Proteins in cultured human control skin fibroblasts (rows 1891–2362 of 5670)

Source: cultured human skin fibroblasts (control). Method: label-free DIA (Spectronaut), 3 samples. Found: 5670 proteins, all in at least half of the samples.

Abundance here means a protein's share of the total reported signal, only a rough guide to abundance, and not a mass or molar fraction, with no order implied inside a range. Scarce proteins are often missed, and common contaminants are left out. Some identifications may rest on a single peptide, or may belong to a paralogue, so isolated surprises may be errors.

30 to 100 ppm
gene	description
AAMDC	Mth938 domain-containing protein
AARS2	Alanine--tRNA ligase, mitochondrial
AASDHPPT	L-aminoadipate-semialdehyde dehydrogenase-phosphopantetheinyl transferase
ABCD3	ATP-binding cassette sub-family D member 3
ABR	Active breakpoint cluster region-related protein
ABRAXAS2	BRISC complex subunit Abraxas 2
ACKR4	Atypical chemokine receptor 4
ACYP2	Acylphosphatase-2
ADA	Adenosine deaminase
ADAM10	Disintegrin and metalloproteinase domain-containing protein 10
ADI1	Acireductone dioxygenase
ADPRS	ADP-ribosylhydrolase ARH3
ADSL	Adenylosuccinate lyase
AGPAT1	1-acyl-sn-glycerol-3-phosphate acyltransferase alpha
AGRN	Agrin
AHCTF1	Protein ELYS
AIG1	Androgen-induced gene 1 protein
AKT1	RAC-alpha serine/threonine-protein kinase
AMFR	E3 ubiquitin-protein ligase AMFR
ANK2	Ankyrin-2
ANKRD13A	Ankyrin repeat domain-containing protein 13A
AP1B1	AP-1 complex subunit beta-1
APOL2	Apolipoprotein L2
ARL2	ADP-ribosylation factor-like protein 2
ARL8A	ADP-ribosylation factor-like protein 8A
ASAP1	Arf-GAP with SH3 domain, ANK repeat and PH domain-containing protein 1
ASMTL	Probable bifunctional dTTP/UTP pyrophosphatase/methyltransferase protein
ATP5F1D	ATP synthase F(1) complex subunit delta, mitochondrial
ATRAID	All-trans retinoic acid-induced differentiation factor
B3GALT6	Beta-1,3-galactosyltransferase 6
B4GALT7	Beta-1,4-galactosyltransferase 7
BABAM2	BRISC and BRCA1-A complex member 2
BCKDHA	2-oxoisovalerate dehydrogenase subunit alpha, mitochondrial
BCL10	B-cell lymphoma/leukemia 10
BICD2	Protein bicaudal D homolog 2
BPNT2	Golgi-resident adenosine 3',5'-bisphosphate 3'-phosphatase
CACHD1	VWFA and cache domain-containing protein 1
CBFB	Core-binding factor subunit beta
CBL	E3 ubiquitin-protein ligase CBL
CBX5	Chromobox protein homolog 5
CCAR2	Cell cycle and apoptosis regulator protein 2
CCDC47	PAT complex subunit CCDC47
CCDC9	Coiled-coil domain-containing protein 9
CCN2	CCN family member 2
CDC42EP1	Cdc42 effector protein 1
CDC73	Parafibromin
CDK5	Cyclin-dependent kinase 5
CDK6	Cyclin-dependent kinase 6
CERS2	Ceramide synthase 2
CFDP1	Craniofacial development protein 1
CHLSN	Protein cholesin
CHM	Rab proteins geranylgeranyltransferase component A 1
CHMP7	Charged multivesicular body protein 7
CHP1	Calcineurin B homologous protein 1
CHST14	Carbohydrate sulfotransferase 14
CIAPIN1	Anamorsin
CIRBP	Cold-inducible RNA-binding protein
CLMP	CXADR-like membrane protein
CLN5	Bis(monoacylglycero)phosphate synthase CLN5
CLPP	ATP-dependent Clp protease proteolytic subunit, mitochondrial
CLPX	ATP-dependent clpX-like chaperone, mitochondrial
CLTB	Clathrin light chain B
CMAS	N-acylneuraminate cytidylyltransferase
CNOT3	CCR4-NOT transcription complex subunit 3
COG5	Conserved oligomeric Golgi complex subunit 5
COPG2	Coatomer subunit gamma-2
COPS3	COP9 signalosome complex subunit 3
COX5A	Cytochrome c oxidase subunit 5A, mitochondrial
CPSF2	Cleavage and polyadenylation specificity factor subunit 2
CRELD2	Protein disulfide isomerase CRELD2
CST3	Cystatin-C
CTBP2	C-terminal-binding protein 2
CTBS	Di-N-acetylchitobiase
CTHRC1	Collagen triple helix repeat-containing protein 1
CTPS2	CTP synthase 2
CTR9	RNA polymerase-associated protein CTR9 homolog
CTSL	Procathepsin L
CYBC1	Cytochrome b-245 chaperone 1
CYP20A1	Cytochrome P450 20A1
DCAF7	DDB1- and CUL4-associated factor 7
DCK	Deoxycytidine kinase
DCTN6	Dynactin subunit 6
DCUN1D1	DCN1-like protein 1
DCUN1D3	DCN1-like protein 3
DCXR	L-xylulose reductase
DDX42	ATP-dependent RNA helicase DDX42
DDX50	ATP-dependent RNA helicase DDX50
DDX54	ATP-dependent RNA helicase DDX54
DHX37	Probable ATP-dependent RNA helicase DHX37
DIMT1	Dimethyladenosine transferase
DIP2B	Disco-interacting protein 2 homolog B
DIS3	Exosome complex exonuclease RRP44
DNAAF10	Dynein axonemal assembly factor 10
DNAJC1	DnaJ homolog subfamily C member 1
DNAJC9	DnaJ homolog subfamily C member 9
DNMBP	Dynamin-binding protein
DOCK5	Dedicator of cytokinesis protein 5
DSP	Desmoplakin
DTYMK	Thymidylate kinase
DUSP23	Dual specificity protein phosphatase 23
DYNLRB1	Dynein light chain roadblock-type 1
DYNLT1	Dynein light chain Tctex-type 1
ECD	Protein ecdysoneless homolog
ECE1	Endothelin-converting enzyme 1
EDC3	Enhancer of mRNA-decapping protein 3
EEF1E1	Eukaryotic translation elongation factor 1 epsilon-1
EHBP1	EH domain-binding protein 1
EHBP1L1	EH domain-binding protein 1-like protein 1
EIF2B1	Translation initiation factor eIF2B subunit alpha
EIF2B4	Translation initiation factor eIF2B subunit delta
EIPR1	EARP and GARP complex-interacting protein 1
ELP1	Elongator complex protein 1
ELP6	Elongator complex protein 6
EMC10	ER membrane protein complex subunit 10
EMSY	BRCA2-interacting transcriptional repressor EMSY
EPM2AIP1	EPM2A-interacting protein 1
ERGIC3	Endoplasmic reticulum-Golgi intermediate compartment protein 3
ERI3	ERI1 exoribonuclease 3
ETFB	Electron transfer flavoprotein subunit beta
EVA1A	Protein eva-1 homolog A
EXOSC6	Exosome complex component MTR3
FAH	Fumarylacetoacetase
FAM177A1	Protein FAM177A1
FBN2	Fibrillin-2
FHOD1	FH1/FH2 domain-containing protein 1
FKBP14	Peptidyl-prolyl cis-trans isomerase FKBP14
FLII	Protein flightless-1 homolog
FNDC3A	Fibronectin type-III domain-containing protein 3A
FNTA	Protein farnesyltransferase/geranylgeranyltransferase type-1 subunit alpha
FOCAD	Focadhesin
FTO	Alpha-ketoglutarate-dependent dioxygenase FTO
FTSJ3	pre-rRNA 2'-O-ribose RNA methyltransferase FTSJ3
FUNDC2	FUN14 domain-containing protein 2
G6PC3	Glucose-6-phosphatase 3
GADD45GIP1	Large ribosomal subunit protein mL64
GCLM	Glutamate--cysteine ligase regulatory subunit
GEMIN5	Gem-associated protein 5
GLG1	Golgi apparatus protein 1
GM2A	Ganglioside GM2 activator
GMDS	GDP-mannose 4,6 dehydratase
GNAQ	Guanine nucleotide-binding protein G(q) subunit alpha
GNS	N-acetylglucosamine-6-sulfatase
GOSR1	Golgi SNAP receptor complex member 1
GPR89A/GPR89B	Golgi pH regulator A
GSK3A	Glycogen synthase kinase-3 alpha
GSTT1	Glutathione S-transferase theta-1
GTF2F1	General transcription factor IIF subunit 1
GTPBP1	GTP-binding protein 1
HAPLN1	Hyaluronan and proteoglycan link protein 1
HCCS	Holocytochrome c-type synthase
HDAC2	Histone deacetylase 2
HECTD3	E3 ubiquitin-protein ligase HECTD3
HGSNAT	Heparan-alpha-glucosaminide N-acetyltransferase
HMGA2	High mobility group protein HMGI-C
HMGN4	High mobility group nucleosome-binding domain-containing protein 4
HNRNPA1	Heterogeneous nuclear ribonucleoprotein A1
HNRNPD	Heterogeneous nuclear ribonucleoprotein D0
HNRNPL	Heterogeneous nuclear ribonucleoprotein L
HSD17B11	Estradiol 17-beta-dehydrogenase 11
HSPA14	Heat shock 70 kDa protein 14
HSPA4L	Heat shock 70 kDa protein 4L
HSPB8	Heat shock protein beta-8
HTATSF1	17S U2 SnRNP complex component HTATSF1
HTRA1	Serine protease HTRA1
ICAM1	Intercellular adhesion molecule 1
ICMT	Protein-S-isoprenylcysteine O-methyltransferase
IFT27	Intraflagellar transport protein 27 homolog
IRF2BPL	Probable E3 ubiquitin-protein ligase IRF2BPL
iRT-Kit_WR_i	
ITGA6	Integrin alpha-6
ITGBL1	Integrin beta-like protein 1
ITPRIPL2	Inositol 1,4,5-trisphosphate receptor-interacting protein-like 2
JAK1	Tyrosine-protein kinase JAK1
JAM3	Junctional adhesion molecule C
KARS1	Lysine--tRNA ligase
KDELR3	ER lumen protein-retaining receptor 3
KDM1A	Lysine-specific histone demethylase 1A
KGD4	Alpha-ketoglutarate dehydrogenase component 4
KIAA2013	Uncharacterized protein KIAA2013
LACTB2	Endoribonuclease LACTB2
LANCL2	LanC-like protein 2
LARP4B	La-related protein 4B
LARS2	Leucine--tRNA ligase, mitochondrial
LBR	Delta(14)-sterol reductase LBR
LCLAT1	Lysocardiolipin acyltransferase 1
LCMT1	Leucine carboxyl methyltransferase 1
LEMD3	Inner nuclear membrane protein Man1
LGALS3BP	Galectin-3-binding protein
LIMS2	LIM and senescent cell antigen-like-containing domain protein 2
LMAN2L	VIP36-like protein
LOXL4	Lysyl oxidase homolog 4
LRP10	Low-density lipoprotein receptor-related protein 10
LRRC57	Leucine-rich repeat-containing protein 57
LSM3	U6 snRNA-associated Sm-like protein LSm3
LSM7	U6 snRNA-associated Sm-like protein LSm7
LSM8	U6 snRNA-associated Sm-like protein LSm8
LTBP2	Latent-transforming growth factor beta-binding protein 2
LUC7L3	Luc7-like protein 3
MACROD1	ADP-ribose glycohydrolase MACROD1
MAGED2	Melanoma-associated antigen D2
MAK16	Protein MAK16 homolog
MAP2K3	Dual specificity mitogen-activated protein kinase kinase 3
MAP3K20	Mitogen-activated protein kinase kinase kinase 20
MB21D2	Nucleotidyltransferase MB21D2
MCU	Calcium uniporter protein, mitochondrial
MECR	Enoyl-[acyl-carrier-protein] reductase, mitochondrial
MEMO1	Protein MEMO1
METTL2B	tRNA N(3)-cytidine methyltransferase METTL2B
MICALL1	MICAL-like protein 1
MIPEP	Mitochondrial intermediate peptidase
MLYCD	Malonyl-CoA decarboxylase, mitochondrial
MMGT1	ER membrane protein complex subunit 5
MOB3A	MOB kinase activator 3A
MOB4	MOB-like protein phocein
MOGS	Mannosyl-oligosaccharide glucosidase
MOXD1	DBH-like monooxygenase protein 1
MPDZ	Multiple PDZ domain protein
MPRIP	Myosin phosphatase Rho-interacting protein
MRPL13	Large ribosomal subunit protein uL13m
MRPL14	Large ribosomal subunit protein uL14m
MRPL18	Large ribosomal subunit protein uL18m
MRPL23	Large ribosomal subunit protein uL23m
MRPL3	Large ribosomal subunit protein uL3m
MRPL34	Large ribosomal subunit protein bL34m
MRPL37	Large ribosomal subunit protein mL37
MRPL41	Large ribosomal subunit protein mL41
MRPL44	Large ribosomal subunit protein mL44
MRPL45	Large ribosomal subunit protein mL45
MRPL46	Large ribosomal subunit protein mL46
MRPL51	Large ribosomal subunit protein mL51
MRPL9	Large ribosomal subunit protein bL9m
MRPS17	Small ribosomal subunit protein uS17m
MRPS2	Small ribosomal subunit protein uS2m
MRPS6	Small ribosomal subunit protein bS6m
MRRF	Ribosome-recycling factor, mitochondrial
MT-ND1	NADH-ubiquinone oxidoreductase chain 1
MTX1	Metaxin-1
MZT2B	Mitotic-spindle organizing protein 2B
NAA30	N-alpha-acetyltransferase 30
NAA35	N-alpha-acetyltransferase 35, NatC auxiliary subunit
NAE1	NEDD8-activating enzyme E1 regulatory subunit
NAPRT	Nicotinate phosphoribosyltransferase
NCAPD2	Condensin complex subunit 1
NCAPG	Condensin complex subunit 3
NDUFAF3	NADH dehydrogenase [ubiquinone] 1 alpha subcomplex assembly factor 3
NDUFB7	NADH dehydrogenase [ubiquinone] 1 beta subcomplex subunit 7
NDUFV3	NADH dehydrogenase [ubiquinone] flavoprotein 3, mitochondrial
NFASC	Neurofascin
NFKB1	Nuclear factor NF-kappa-B p105 subunit
NIF3L1	NIF3-like protein 1
NIFK	MKI67 FHA domain-interacting nucleolar phosphoprotein
NIPSNAP1	Protein NipSnap homolog 1
NIT1	Deaminated glutathione amidase
NMNAT1	Nicotinamide/nicotinic acid mononucleotide adenylyltransferase 1
NOB1	RNA-binding protein NOB1
NOC2L	Nucleolar complex protein 2 homolog
NOLC1	Nucleolar and coiled-body phosphoprotein 1
NQO2	Ribosyldihydronicotinamide dehydrogenase [quinone]
NTAN1	Protein N-terminal asparagine amidohydrolase
NUDCD1	NudC domain-containing protein 1
NUDCD2	NudC domain-containing protein 2
NUDT1	Oxidized purine nucleoside triphosphate hydrolase
NUDT18	8-oxo-dGDP phosphatase NUDT18
NUDT19	Acyl-coenzyme A diphosphatase NUDT19
OAS3	2'-5'-oligoadenylate synthase 3
OPLAH	5-oxoprolinase
OSBPL9	Oxysterol-binding protein-related protein 9
OSGEP	tRNA N6-adenosine threonylcarbamoyltransferase
OTULIN	Ubiquitin thioesterase otulin
OXA1L	Mitochondrial inner membrane protein OXA1L
P3H1	Prolyl 3-hydroxylase 1
PAK4	Serine/threonine-protein kinase PAK 4
PANK4	4'-phosphopantetheine phosphatase
PANX1	Pannexin-1
PAXX	Protein PAXX
PC	Pyruvate carboxylase, mitochondrial
PCYT1A	Choline-phosphate cytidylyltransferase A
PDCD11	Protein RRP5 homolog
PDCD5	Programmed cell death protein 5
PDCL3	Phosducin-like protein 3
PDF	Peptide deformylase, mitochondrial
PDPR	Pyruvate dehydrogenase phosphatase regulatory subunit, mitochondrial
PDS5A	Sister chromatid cohesion protein PDS5 homolog A
PEF1	Peflin
PFKP	ATP-dependent 6-phosphofructokinase, platelet type
PGAM5	Serine/threonine-protein phosphatase PGAM5, mitochondrial
PGM3	Phosphoacetylglucosamine mutase
PGPEP1	Pyroglutamyl-peptidase 1
PHLDA3	Pleckstrin homology-like domain family A member 3
PI4KA	Phosphatidylinositol 4-kinase alpha
PIK3C2A	Phosphatidylinositol 4-phosphate 3-kinase C2 domain-containing subunit alpha
PIP4P1	Type 1 phosphatidylinositol 4,5-bisphosphate 4-phosphatase
PIP4P2	Type 2 phosphatidylinositol 4,5-bisphosphate 4-phosphatase
PLSCR4	Phospholipid scramblase 4
PNN	Pinin
PNO1	RNA-binding protein PNO1
PNPO	Pyridoxine-5'-phosphate oxidase
POGLUT2	Protein O-glucosyltransferase 2
POLR2A	DNA-directed RNA polymerase II subunit RPB1
POLR2C	DNA-directed RNA polymerase II subunit RPB3
POMT1	Protein O-mannosyl-transferase 1
POP7	Ribonuclease P protein subunit p20
PPAT	Amidophosphoribosyltransferase
PPIF	Peptidyl-prolyl cis-trans isomerase F, mitochondrial
PPIP5K2	Inositol hexakisphosphate and diphosphoinositol-pentakisphosphate kinase 2
PPM1A	Protein phosphatase 1A
PPP1R21	Protein phosphatase 1 regulatory subunit 21
PPP2R5E	Serine/threonine-protein phosphatase 2A 56 kDa regulatory subunit epsilon isoform
PPP6C	Serine/threonine-protein phosphatase 6 catalytic subunit
PRCP	Lysosomal Pro-X carboxypeptidase
PRPSAP1	Phosphoribosyl pyrophosphate synthase-associated protein 1
PSMC4	26S proteasome regulatory subunit 6B
PSME3IP1	PSME3-interacting protein
PTBP2	Polypyrimidine tract-binding protein 2
PTCD3	Small ribosomal subunit protein mS39
PTDSS2	Phosphatidylserine synthase 2
PTGES3	Prostaglandin E synthase 3
PTPN6	Tyrosine-protein phosphatase non-receptor type 6
PYCR2	Pyrroline-5-carboxylate reductase 2
QSOX2	Sulfhydryl oxidase 2
RAB22A	Ras-related protein Rab-22A
RAB23	Ras-related protein Rab-23
RAB3D	Ras-related protein Rab-3D
RAB8B	Ras-related protein Rab-8B
RABGAP1	Rab GTPase-activating protein 1
RABGEF1	Rab5 GDP/GTP exchange factor
RABIF	Guanine nucleotide exchange factor MSS4
RABL3	Rab-like protein 3
RAPH1	Ras-associated and pleckstrin homology domains-containing protein 1
RARS2	Probable arginine--tRNA ligase, mitochondrial
RASA3	Ras GTPase-activating protein 3
RAVER1	Ribonucleoprotein PTB-binding 1
RBM22	Pre-mRNA-splicing factor RBM22
RBMS1	RNA-binding motif, single-stranded-interacting protein 1
RBMS3	RNA-binding motif, single-stranded-interacting protein 3
RCBTB2	RCC1 and BTB domain-containing protein 2
RDH10	Retinol dehydrogenase 10
RDH13	Retinol dehydrogenase 13
RFT1	Man(5)GlcNAc(2)-PP-dolichol translocation protein RFT1
RHOT1	Mitochondrial Rho GTPase 1
RHOT2	Mitochondrial Rho GTPase 2
RIPOR1	Rho family-interacting cell polarization regulator 1
RNASEL	2-5A-dependent ribonuclease
RND3	Rho-related GTP-binding protein RhoE
RNF114	E3 ubiquitin-protein ligase RNF114
RNF149	E3 ubiquitin-protein ligase RNF149
RNF31	E3 ubiquitin-protein ligase RNF31
RNF7	RING-box protein 2
RNMT	mRNA cap guanine-N(7) methyltransferase
RPLP1	Large ribosomal subunit protein P1
RPP30	Ribonuclease P protein subunit p30
RPRD1B	Regulation of nuclear pre-mRNA domain-containing protein 1B
RTF1	RNA polymerase-associated protein RTF1 homolog
SACM1L	Phosphatidylinositol-3-phosphatase SAC1
SAFB2	Scaffold attachment factor B2
SART3	Spliceosome associated factor 3, U4/U6 recycling protein
SASH1	SAM and SH3 domain-containing protein 1
SCYL2	SCY1-like protein 2
SDF2	Stromal cell-derived factor 2
SELENON	Selenoprotein N
SERINC3	Serine incorporator 3
SETD3	Actin-histidine N-methyltransferase
SGCB	Beta-sarcoglycan
SH3BP4	SH3 domain-binding protein 4
SIDT2	SID1 transmembrane family member 2
SIK2	Serine/threonine-protein kinase SIK2
SLAIN2	SLAIN motif-containing protein 2
SLC12A2	Solute carrier family 12 member 2
SLC15A4	Solute carrier family 15 member 4
SLC1A3	Excitatory amino acid transporter 1
SLC25A10	Mitochondrial dicarboxylate carrier
SLC2A10	Solute carrier family 2, facilitated glucose transporter member 10
SLC33A1	Acetyl-coenzyme A transporter 1
SLC38A7	Sodium-coupled neutral amino acid transporter 7
SLC39A14	Metal cation symporter ZIP14
SLC52A2	Solute carrier family 52, riboflavin transporter, member 2
SLC66A3	Solute carrier family 66 member 3
SLC6A6	Sodium- and chloride-dependent taurine transporter
SMAD1	Mothers against decapentaplegic homolog 1
SMYD5	Protein-lysine N-trimethyltransferase SMYD5
SNAP29	Synaptosomal-associated protein 29
SNX4	Sorting nexin-4
SNX5	Sorting nexin-5
SNX8	Sorting nexin-8
SPCS1	Signal peptidase complex subunit 1
SPG21	Maspardin
SPR	Sepiapterin reductase
SPTAN1	Spectrin alpha chain, non-erythrocytic 1
SQLE	Squalene monooxygenase
SQSTM1	Sequestosome-1
SRA1	Steroid receptor RNA activator 1
SREK1	Splicing regulatory glutamine/lysine-rich protein 1
SRP19	Signal recognition particle 19 kDa protein
SRP54	Signal recognition particle subunit SRP54
SRRM1	Serine/arginine repetitive matrix protein 1
SRRM2	Serine/arginine repetitive matrix protein 2
SRSF10	Serine/arginine-rich splicing factor 10
SSU72	RNA polymerase II subunit A C-terminal domain phosphatase SSU72
STAT3	Signal transducer and activator of transcription 3
STK39	STE20/SPS1-related proline-alanine-rich protein kinase
STX8	Syntaxin-8
SUCLG2	Succinate--CoA ligase [GDP-forming] subunit beta, mitochondrial
SUPT4H1	Transcription elongation factor SPT4
SUPV3L1	ATP-dependent RNA helicase SUPV3L1, mitochondrial
SURF4	Surfeit locus protein 4
TBC1D4	TBC1 domain family member 4
TBL1XR1	F-box-like/WD repeat-containing protein TBL1XR1
TBL3	Transducin beta-like protein 3
TCP11L1	T-complex protein 11-like protein 1
TEX10	Testis-expressed protein 10
TEX2	Testis-expressed protein 2
TEX264	Testis-expressed protein 264
TGFB1	Transforming growth factor beta-1 proprotein
THEM6	Protein THEM6
THOC3	THO complex subunit 3
THYN1	Thymocyte nuclear protein 1
TIPRL	TIP41-like protein
TMED3	Transmembrane emp24 domain-containing protein 3
TMEM104	Transmembrane protein 104
TMEM11	Transmembrane protein 11, mitochondrial
TMEM205	Transmembrane protein 205
TMEM214	Transmembrane protein 214
TMEM59	Transmembrane protein 59
TMEM65	Transmembrane protein 65
TMEM87B	Transmembrane protein 87B
TMX4	Thioredoxin-related transmembrane protein 4
TNFAIP2	Tumor necrosis factor alpha-induced protein 2
TP53RK	EKC/KEOPS complex subunit TP53RK
TPM1	Tropomyosin alpha-1 chain
TPRG1L	Tumor protein p63-regulated gene 1-like protein
TRAPPC2L	Trafficking protein particle complex subunit 2-like protein
TRAPPC4	Trafficking protein particle complex subunit 4
TRMT10C	tRNA methyltransferase 10 homolog C
TRMT112	Multifunctional methyltransferase subunit TRM112-like protein
TSC1	Hamartin
TSSC4	U5 small nuclear ribonucleoprotein TSSC4
TTC39C	Tetratricopeptide repeat protein 39C
TUSC3	Dolichyl-diphosphooligosaccharide--protein glycosyltransferase subunit TUSC3
TXLNA	Alpha-taxilin
TXNRD2	Thioredoxin reductase 2, mitochondrial
U2SURP	U2 snRNP-associated SURP motif-containing protein
UBE2R2	Ubiquitin-conjugating enzyme E2 R2
UBE4A	Ubiquitin conjugation factor E4 A
UBL5	Ubiquitin-like protein 5
UBXN7	UBX domain-containing protein 7
UFSP2	Ufm1-specific protease 2
UGGT2	UDP-glucose:glycoprotein glucosyltransferase 2
UMPS	Uridine 5'-monophosphate synthase
UQCR10	Cytochrome b-c1 complex subunit 9
UTP20	Small subunit processome component 20 homolog
VAMP5	Vesicle-associated membrane protein 5
VBP1	Prefoldin subunit 3
VIPAS39	Spermatogenesis-defective protein 39 homolog
VMP1	Vacuole membrane protein 1
VPS13A	Intermembrane lipid transfer protein VPS13A
VPS16	Vacuolar protein sorting-associated protein 16 homolog
VPS35L	VPS35 endosomal protein-sorting factor-like
VPS45	Vacuolar protein sorting-associated protein 45
VTI1A	Vesicle transport through interaction with t-SNAREs homolog 1A
WBP2	WW domain-binding protein 2
WDR11	WD repeat-containing protein 11
WDR12	Ribosome biogenesis protein WDR12
WDR26	WD repeat-containing protein 26
WDR36	WD repeat-containing protein 36
WFS1	Wolframin
WIPI1	WD repeat domain phosphoinositide-interacting protein 1
WWTR1	WW domain-containing transcription regulator protein 1
XRN1	5'-3' exoribonuclease 1
YES1	Tyrosine-protein kinase Yes
YKT6	Synaptobrevin homolog YKT6
YTHDF3	YTH domain-containing family protein 3
ZFYVE21	Zinc finger FYVE domain-containing protein 21